Title: Drosophila melanogaster Dmel\CG8080, NAD kinase 2, mitochondrial

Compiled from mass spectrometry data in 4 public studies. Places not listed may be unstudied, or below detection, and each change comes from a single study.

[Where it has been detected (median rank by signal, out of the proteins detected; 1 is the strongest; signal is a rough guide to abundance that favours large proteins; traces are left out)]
- head  #1400 of 5100 (2 studies, 1200 to 1600)

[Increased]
- fat body of third instar Drosophila melanogaster larvae | POLγ exonuclease-deficient mtDNA mutator vs tamas wild-type control | 1.9x (n=4)

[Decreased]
- indirect flight muscles of adult Drosophila melanogaster | salm knockdown vs wild type | 1.8x (n=2)